## Caenorhabditis elegans CELE_F21C10.7 Ig-like domain-containing protein [Q19663]

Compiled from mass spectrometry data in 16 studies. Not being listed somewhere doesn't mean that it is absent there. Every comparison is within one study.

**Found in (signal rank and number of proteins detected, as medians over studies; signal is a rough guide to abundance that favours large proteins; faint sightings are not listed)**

young adult: no. 360 of 5200 (2 studies, 120 to 600)
whole animal: no. 1000 of 5000 (3 studies, 1000 to 1100)
whole organism: no. 2000 of 3800 (5 studies, 1400 to 2900)
whole body: no. 2600 of 5100 (4 studies, 700 to 3300)

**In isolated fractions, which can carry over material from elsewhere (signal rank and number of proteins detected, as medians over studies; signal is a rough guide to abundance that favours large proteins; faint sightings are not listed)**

whole animal, insoluble fraction: no. 560 of 3900 (1 study)

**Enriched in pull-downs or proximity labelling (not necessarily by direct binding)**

streptavidin pull-downs of biotinylated proteins from whole Caenorhabditis elegans animals | DAF-16::TurboID pull-down vs control line pull-down, wild-type background | 28× (n=3)